Protein composition of wild-type Arabidopsis thaliana leaves under control light (1 to 259 of 2076)

Whole leaves from five-week-old wild-type Arabidopsis thaliana grown under normal light were extracted and digested, and the peptides were measured by label-free mass spectrometry. The plants were the wild-type reference in a study of uracil phosphoribosyltransferase (UPP), a chloroplast enzyme of the pyrimidine salvage pathway whose loss impairs photosynthesis.

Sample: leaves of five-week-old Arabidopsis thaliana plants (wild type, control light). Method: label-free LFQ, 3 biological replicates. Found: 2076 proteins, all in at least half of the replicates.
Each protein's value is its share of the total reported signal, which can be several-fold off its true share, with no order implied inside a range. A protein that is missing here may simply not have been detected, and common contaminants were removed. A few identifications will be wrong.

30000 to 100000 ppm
• LHCB1.3 Chlorophyll a-b binding protein 1, chloroplastic [P04778]
• rbcL Ribulose bisphosphate carboxylase large chain [O03042]
• RBCS-1B Ribulose bisphosphate carboxylase small subunit 1B, chloroplastic [P10796]

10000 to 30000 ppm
• BCA1 Beta carbonic anhydrase 1, chloroplastic [P27140]
• LHB1B2 Chlorophyll a-b binding protein, chloroplastic [Q39141]
• LHCB2.2 Chlorophyll a-b binding protein 2.2, chloroplastic [Q9S7J7]
• RBCS-1A Ribulose bisphosphate carboxylase small subunit 1A, chloroplastic [P10795]
• RBCS-2B Ribulose bisphosphate carboxylase small subunit 2B, chloroplastic [P10797]
• RCA Ribulose bisphosphate carboxylase/oxygenase activase, chloroplastic [P10896]

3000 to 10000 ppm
• A2/A4/A3/… Elongation factor 1-alpha 2 [Q8W4H7]
• atpA ATP synthase subunit alpha, chloroplastic [P56757]
• atpB ATP synthase subunit beta, chloroplastic [P19366]
• CYP20-3 Peptidyl-prolyl cis-trans isomerase CYP20-3, chloroplastic [P34791]
• DRT112 Plastocyanin major isoform, chloroplastic [P42699]
• ESM1 GDSL esterase/lipase ESM1 [Q9LJG3]
• FBA2 Fructose-bisphosphate aldolase 2, chloroplastic [Q944G9]
• FD2 Ferredoxin-2, chloroplastic [P16972]
• GAPA2 Glyceraldehyde-3-phosphate dehydrogenase GAPA2, chloroplastic [Q9LPW0]
• GAPB Glyceraldehyde-3-phosphate dehydrogenase GAPB, chloroplastic [P25857]
• GAPC1 Glyceraldehyde-3-phosphate dehydrogenase GAPC1, cytosolic [P25858]
• GDH1 Glycine cleavage system H protein 1, mitochondrial [P25855]
• GER3 Germin-like protein subfamily 3 member 3 [P94072]
• GLN2 Glutamine synthetase, chloroplastic/mitochondrial [Q43127]
• GLO1 Glycolate oxidase 1 [Q9LRR9]
• LHCA1 Chlorophyll a-b binding protein 6, chloroplastic [Q01667]
• LHCA2 Photosystem I chlorophyll a/b-binding protein 2, chloroplastic [Q9SYW8]
• LHCA3 Photosystem I chlorophyll a/b-binding protein 3-1, chloroplastic [Q9SY97]
• LHCB3 Chlorophyll a-b binding protein 3, chloroplastic [Q9S7M0]
• LHCB4.1 Chlorophyll a-b binding protein CP29.1, chloroplastic [Q07473]
• LHCB5 Chlorophyll a-b binding protein CP26, chloroplastic [Q9XF89]
• LHCB6 Chlorophyll a-b binding protein, chloroplastic [Q9LMQ2]
• LOS1 Elongation factor 2 [Q9ASR1]
• MS1 5-methyltetrahydropteroyltriglutamate--homocysteine methyltransferase 1 [O50008]
• petC Cytochrome b6-f complex iron-sulfur subunit, chloroplastic [Q9ZR03]
• PGK1 Phosphoglycerate kinase 1, chloroplastic [Q9LD57]
• PSAD2/psaD1 Photosystem I reaction center subunit II-2, chloroplastic [Q9SA56]
• PSAF Photosystem I reaction center subunit III, chloroplastic [Q9SHE8]
• PSAH2 Photosystem I reaction center subunit VI-2, chloroplastic [Q9SUI6]
• psbB Photosystem II CP47 reaction center protein [P56777]
• psbD Photosystem II D2 protein [P56761]
• psbE Cytochrome b559 subunit alpha [P56779]
• PSBO1 Oxygen-evolving enhancer protein 1-1, chloroplastic [P23321]
• PSBP1 Oxygen-evolving enhancer protein 2-1, chloroplastic [Q42029]
• PSBQ1 Oxygen-evolving enhancer protein 3-1, chloroplastic [Q9XFT3]
• PSBR Photosystem II 10 kDa polypeptide, chloroplastic [P27202]
• RPL15B/RPL15A Large ribosomal subunit protein eL15y [Q8VYF1]
• TGG1 Myrosinase 1 [P37702]
• TKL-1 Transketolase-1, chloroplastic [Q8RWV0]
• TUFA Elongation factor Tu, chloroplastic [P17745]

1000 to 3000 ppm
• AAC1 ADP,ATP carrier protein 1, mitochondrial [P31167]
• ACP4 Acyl carrier protein 4, chloroplastic [Q9SW21]
• ACT2/ACT8 Actin-2 [Q96292]
• ACT7 Actin-7 [P53492]
• AGT1 Serine--glyoxylate aminotransferase [Q56YA5]
• APX1 L-ascorbate peroxidase 1, cytosolic [Q05431]
• ARP1 Large ribosomal subunit protein uL3z [P17094]
• At1g01080 At1g01080/T25K16_7 [Q8W592]
• At1g32060 Phosphoribulokinase, chloroplastic [P25697]
• At1g53240 Malate dehydrogenase 1, mitochondrial [Q9ZP06]
• At2g10940 At2g10940/F15K19.1 [Q9SKI0]
• At2g37660 Uncharacterized protein At2g37660, chloroplastic [O80934]
• At2g45180 At2g45180 [Q42044]
• At3g46030/At5g22880/At1g07790/… Histone H2B.7 [Q9LZT0]
• At3g55800 Sedoheptulose-1,7-bisphosphatase, chloroplastic [P46283]
• At5g06290 2-Cys peroxiredoxin BAS1-like, chloroplastic [Q9C5R8]
• At5g08670/At5g08690/At5g08680 ATP synthase subunit beta-1, mitochondrial [P83483]
• ATPC1 ATP synthase gamma chain 1, chloroplastic [Q01908]
• ATPD ATP synthase subunit delta, chloroplastic [Q9SSS9]
• atpE ATP synthase epsilon chain, chloroplastic [P09468]
• atpF ATP synthase subunit b, chloroplastic [P56759]
• BAS1 2-Cys peroxiredoxin BAS1, chloroplastic [Q96291]
• BCA2 Beta carbonic anhydrase 2, chloroplastic [P42737]
• CA1 Carbonic anhydrase [A0A1I9LQB3]
• CAT2 Catalase-2 [P25819]
• CAT3 Catalase-3 [Q42547]
• CFBP1 Fructose-1,6-bisphosphatase 1, chloroplastic [P25851]
• CICDH Cytosolic isocitrate dehydrogenase [NADP] [Q9SRZ6]
• CP12-1 Calvin cycle protein CP12-1, chloroplastic [O22914]
• CP29A 29 kDa ribonucleoprotein, chloroplastic [Q43349]
• CP29B RNA-binding protein CP29B, chloroplastic [Q9ZUU4]
• CP31A 31 kDa ribonucleoprotein, chloroplastic [Q04836]
• CPN20 20 kDa chaperonin, chloroplastic [O65282]
• CPN60A1 Chaperonin 60 subunit alpha 1, chloroplastic [P21238]
• CPN60B1 Chaperonin 60 subunit beta 1, chloroplastic [P21240]
• CSP41A Chloroplast stem-loop binding protein of 41 kDa a, chloroplastic [Q9LYA9]
• CSP41B Chloroplast stem-loop binding protein of 41 kDa b, chloroplastic [Q9SA52]
• CTIMC Triosephosphate isomerase, cytosolic [P48491]
• CURT1B Protein CURVATURE THYLAKOID 1B, chloroplastic [Q8LCA1]
• CYP19-1 Peptidyl-prolyl cis-trans isomerase CYP19-1 [Q38900]
• ENO2 Bifunctional enolase 2/transcriptional activator [P25696]
• FBA1 Fructose-bisphosphate aldolase 1, chloroplastic [Q9SJU4]
• GAPA1 Glyceraldehyde-3-phosphate dehydrogenase GAPA1, chloroplastic [P25856]
• GAPC2 Glyceraldehyde-3-phosphate dehydrogenase GAPC2, cytosolic [Q9FX54]
• GDCST Aminomethyltransferase, mitochondrial [O65396]
• GGAT1 Glutamate--glyoxylate aminotransferase 1 [Q9LR30]
• GLDP1 Glycine dehydrogenase (decarboxylating) 1, mitochondrial [Q94B78]
• GLN1-2 Glutamine synthetase cytosolic isozyme 1-2 [Q8LCE1]
• GLP1 Germin-like protein subfamily 3 member 1 [P94040]
• GRF1 14-3-3-like protein GF14 chi [P42643]
• GSTF9 Glutathione S-transferase F9 [O80852]
• HPR Glycerate dehydrogenase HPR, peroxisomal [Q9C9W5]
• HSP70-1 Heat shock 70 kDa protein 1 [P22953]
• HSP90-2 Heat shock protein 90-2 [P55737]
• LFNR1 Ferredoxin--NADP reductase, leaf isozyme 1, chloroplastic [Q9FKW6]
• LFNR2 Ferredoxin--NADP reductase, leaf isozyme 2, chloroplastic [Q8W493]
• LHB1B1 Chlorophyll a-b binding protein, chloroplastic [Q39142]
• LHCA4 Chlorophyll a-b binding protein 4, chloroplastic [P27521]
• LHCB4.2 Chlorophyll a-b binding protein CP29.2, chloroplastic [Q9XF88]
• LOX2 Lipoxygenase 2, chloroplastic [P38418]
• MDH1/MDH2 Malate dehydrogenase 1, cytoplasmic [P93819]
• METK4 S-adenosylmethionine synthase 4 [Q9LUT2]
• PAP2 Probable plastid-lipid-associated protein 2, chloroplastic [O49629]
• PDE334 AT4g32260/F10M6_100 [Q42139]
• petA Cytochrome f [P56771]
• petB Cytochrome b6 [P56773]
• PMDH2 Malate dehydrogenase 2, peroxisomal [Q9ZP05]
• psaA Photosystem I P700 chlorophyll a apoprotein A1 [P56766]
• psaB Photosystem I P700 chlorophyll a apoprotein A2 [P56767]
• psaC Photosystem I iron-sulfur center [P62090]
• PSAE1 Photosystem I reaction center subunit IV A, chloroplastic [Q9S831]
• PSAE2 Photosystem I reaction center subunit IV B, chloroplastic [Q9S714]
• PSAK Photosystem I reaction center subunit psaK, chloroplastic [Q9SUI5]
• PSAL Photosystem I reaction center subunit XI, chloroplastic [Q9SUI4]
• psbA Photosystem II protein D1 [P83755]
• psbC Photosystem II CP43 reaction center protein [P56778]
• PSBO2 Oxygen-evolving enhancer protein 1-2, chloroplastic [Q9S841]
• PSBQ2 Oxygen-evolving enhancer protein 3-2, chloroplastic [Q41932]
• PSBS Photosystem II 22 kDa protein, chloroplastic [Q9XF91]
• PSRP2 Small ribosomal subunit protein cS22 [Q8VYM4]
• RBG7 Glycine-rich RNA-binding protein 7 [Q03250]
• RPI3 Probable ribose-5-phosphate isomerase 3, chloroplastic [Q9S726]
• RPL1 Large ribosomal subunit protein uL1c [Q9LY66]
• RPL12C/RPL12A Large ribosomal subunit protein bL12cx [P36212]
• RPL28A Large ribosomal subunit protein eL28z [O82204]
• RPP0B Large ribosomal subunit protein uL10y [Q42112]
• RPP1A Large ribosomal subunit protein P1w [Q8LCW9]
• RPS15D/RPS15A Small ribosomal subunit protein uS19x [Q9FY64]
• RPS18A Small ribosomal subunit protein uS13z/uS13y/uS13x [P34788]
• RPS23A/RPS23B Small ribosomal subunit protein uS12z [Q9SF35]
• RPS4A/RPS4B/RPS4D Small ribosomal subunit protein eS4z [Q93VH9]
• RPS8A Small ribosomal subunit protein eS8z [Q93VG5]
• SAHH1 Adenosylhomocysteinase 1 [O23255]
• SHM1 Serine hydroxymethyltransferase 1, mitochondrial [Q9SZJ5]
• TGG2 Myrosinase 2 [Q9C5C2]
• THI1 Thiamine thiazole synthase, chloroplastic [Q38814]
• TIM Triosephosphate isomerase, chloroplastic [Q9SKP6]
• TIP1-2 Aquaporin TIP1-2 [Q41963]
• TUBA6 Tubulin alpha-6 chain [P29511]
• TUBB3/TUBB2 Tubulin beta-3 chain [Q9ASR0]
• YCF37 At2g23670/F26B6.32 [O64835]

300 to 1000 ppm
• ADK1 Adenosine kinase 1 [Q9SF85]
• ARF2-A/ARF2-B ADP-ribosylation factor 2-A [Q9LQC8]
• At1g03680 Thioredoxin M1, chloroplastic [O48737]
• At1g07660 Histone H4 [P59259]
• At1g30230 Elongation factor 1-delta 1 [P48006]
• At1g54690/At1g08880 Probable histone H2AXb [Q9S9K7]
• At1g54780 UPF0603 protein At1g54780, chloroplastic [Q9ZVL6]
• At1g56190 Phosphoglycerate kinase 2, chloroplastic [P50318]
• At3g15360 Thioredoxin M4, chloroplastic [Q9SEU6]
• At3g47520 Malate dehydrogenase, chloroplastic [Q9SN86]
• At3g58610 Ketol-acid reductoisomerase, chloroplastic [Q05758]
• At4g23670 AT4G23670 protein [Q9SUR0]
• At5g14910 AT5g14910/F2G14_30 [Q93VK7]
• At5g19510 Elongation factor 1-beta 2 [Q9SCX3]
• BCCP1 Biotin carboxyl carrier protein of acetyl-CoA carboxylase 1, chloroplastic [Q42533]
• CHLI1 Magnesium-chelatase subunit ChlI-1, chloroplastic [P16127]
• CLPC1 Chaperone protein ClpC1, chloroplastic [Q9FI56]
• CLPP4 ATP-dependent Clp protease proteolytic subunit 4, chloroplastic [Q94B60]
• CLPP5 ATP-dependent Clp protease proteolytic subunit 5, chloroplastic [Q9S834]
• COR47 Dehydrin COR47 [P31168]
• CURT1A Protein CURVATURE THYLAKOID 1A, chloroplastic [O04616]
• CYP18-4 Peptidyl-prolyl cis-trans isomerase CYP18-4 [Q42406]
• EIF4A1 Eukaryotic initiation factor 4A-1 [P41376]
• ELF5A-2 Eukaryotic translation initiation factor 5A-2 [Q93VP3]
• ERD14 Dehydrin ERD14 [P42763]
• FBA6 Fructose-bisphosphate aldolase 6, cytosolic [Q9SJQ9]
• FBA8 Fructose-bisphosphate aldolase 8, cytosolic [Q9LF98]
• FD1 Ferredoxin-1, chloroplastic [O04090]
• FIP AT5g02160 [Q9FPH2]
• FLA8 Fasciclin-like arabinogalactan protein 8 [O22126]
• FSD1 Superoxide dismutase [Fe] 1, chloroplastic [P21276]
• FTSH2 ATP-dependent zinc metalloprotease FTSH 2, chloroplastic [O80860]
• GLO2 Glycolate oxidase 2 [Q9LRS0]
• GLU1 Ferredoxin-dependent glutamate synthase 1, chloroplastic/mitochondrial [Q9ZNZ7]
• GSA2 Glutamate-1-semialdehyde 2,1-aminomutase 2, chloroplastic [Q42522]
• GSTF10 Glutathione S-transferase F10 [P42761]
• GSTF2 Glutathione S-transferase F2 [P46422]
• GSTF8 Glutathione S-transferase F8, chloroplastic [Q96266]
• GSTU20 Glutathione S-transferase U20 [Q8L7C9]
• HEMC Porphobilinogen deaminase, chloroplastic [Q43316]
• HEME2 Uroporphyrinogen decarboxylase 2, chloroplastic [O22886]
• HSP70-15 Heat shock 70 kDa protein 15 [F4HQD4]
• HSP70-6 Heat shock 70 kDa protein 6, chloroplastic [Q9STW6]
• LEC Lectin-like protein LEC [Q9LJR2]
• MDAR5 Monodehydroascorbate reductase, chloroplastic/mitochondrial [P92947]
• NDK1 Nucleoside diphosphate kinase 1 [P39207]
• NIT1 Nitrilase 1 [P32961]
• OASA1 Cysteine synthase 1 [P47998]
• OASB Cysteine synthase, chloroplastic/chromoplastic [P47999]
• OEP161 Outer envelope pore protein 16-1, chloroplastic [Q9ZV24]
• PETE Plastocyanin minor isoform, chloroplastic [P11490]
• PETs Polyprotein of EF-Ts, chloroplastic [Q9SZD6]
• PGLP1B/PGLP1A Phosphoglycolate phosphatase 1B, chloroplastic [P0DKC4]
• PGM1 2,3-bisphosphoglycerate-independent phosphoglycerate mutase 1 [O04499]
• PORB Protochlorophyllide reductase B, chloroplastic [P21218]
• PPA6 Soluble inorganic pyrophosphatase 6, chloroplastic [Q9LXC9]
• PRXIIE Peroxiredoxin-2E, chloroplastic [Q949U7]
• PRXQ Peroxiredoxin Q, chloroplastic [Q9LU86]
• PSAG Photosystem I reaction center subunit V, chloroplastic [Q9S7N7]
• PSAO Photosystem I subunit O [Q949Q5]
• RAN3/RAN2/RAN1 GTP-binding nuclear protein Ran-3 [Q8H156]
• RD21A Cysteine proteinase RD21A [P43297]
• RH8 DEAD-box ATP-dependent RNA helicase 8 [Q8RXK6]
• RPE Ribulose-5-phosphate-3-epimerase, chloroplastic [Q9SAU2]
• RPL10A/RPL10B Large ribosomal subunit protein uL16z [Q93VT9]
• RPL10AB Large ribosomal subunit protein uL1y [P59230]
• RPL11 Large ribosomal subunit protein uL11c [Q9MAP3]
• RPL11A/RPL11B Large ribosomal subunit protein uL5z [P42795]
• RPL12B Large ribosomal subunit protein uL11y [Q9LFH5]
• RPL13AB Large ribosomal subunit protein uL13y [Q9LRX8]
• RPL14B Large ribosomal subunit protein eL14y [Q9T043]
• RPL17A/RPL17B Large ribosomal subunit protein uL22z [Q93VI3]
• RPL18AB Large ribosomal subunit protein eL20y [P51418]
• RPL18C Large ribosomal subunit protein eL18x [Q940B0]
• RPL21 Large ribosomal subunit protein bL21c [P51412]
• RPL21E/RPL21A Large ribosomal subunit protein eL21x/eL21w [Q9FDZ9]
• RPL23A Large ribosomal subunit protein uL14x/uL14z/uL14y [P49690]
• RPL26A Large ribosomal subunit protein uL24z [P51414]
• RPL27AB/RPL27AC Large ribosomal subunit protein uL15y [Q9LR33]
• RPL4D Large ribosomal subunit protein uL4y [P49691]
• RPL5A Large ribosomal subunit protein uL18z [Q8LBI1]
• RPL6A Large ribosomal subunit protein eL6z [Q9FZ76]
• RPL7AA Large ribosomal subunit protein eL8z [P49692]
• RPL7C/RPL7D Large ribosomal subunit protein uL30x [P60039]
• RPL8A Large ribosomal subunit protein uL2z [P46286]
• RPL9B Large ribosomal subunit protein uL6z/uL6y [P49209]
• RPS1 Small ribosomal subunit protein bS1c [Q93VC7]
• RPS12A Small ribosomal subunit protein eS12z [Q9S9P1]
• RPS12C Small ribosomal subunit protein eS12y [Q9SKZ3]
• RPS14B Small ribosomal subunit protein uS11y [Q9CAX6]
• RPS16C Small ribosomal subunit protein uS9x [Q42340]
• RPS19A Small ribosomal subunit protein eS19z [Q9SGA6]
• rps2 Small ribosomal subunit protein uS2c [P56797]
• RPS20A Small ribosomal subunit protein uS10z/uS10x [P49200]
• RPS2C Small ribosomal subunit protein uS5x [P49688]
• rps3 Small ribosomal subunit protein uS3c [P56798]
• RPS3B Small ribosomal subunit protein uS3y [Q9M339]
• RPS6B Small ribosomal subunit protein eS6y [P51430]
• RPS9B/RPS9C Small ribosomal subunit protein uS4z [Q9LXG1]
• RPSaA Small ribosomal subunit protein uS2z [Q08682]
• TCTP1 Translationally-controlled tumor protein 1 [P31265]
• THF1 Protein THYLAKOID FORMATION 1, chloroplastic [Q9SKT0]
• TRX3 Thioredoxin H3 [Q42403]
• TRXM2 Thioredoxin M2, chloroplastic [Q9SEU8]
• TUBA3/TUBA5 Tubulin alpha-3 chain [Q56WH1]
• TUBB4 Tubulin beta-4 chain [P24636]
• UGP2 UTP--glucose-1-phosphate uridylyltransferase 2 [Q9M9P3]
• UGT87A1 UDP-glycosyltransferase 87A1 [O64732]
• VHA-A V-type proton ATPase catalytic subunit A [O23654]

Rubisco large and small subunits and the light-harvesting chlorophyll a/b-binding proteins rank highest, followed by Calvin-cycle enzymes, oxygen-evolving complex subunits and chloroplast ATP synthase, as expected for green leaf tissue. The Rieske iron-sulfur subunit of the cytochrome b6/f complex (petC) is among the more abundant proteins. Myrosinase, characteristic of Brassicaceae leaves, and a germin-like protein are also prominent. Values are each protein's share of the total measured signal, not absolute amounts.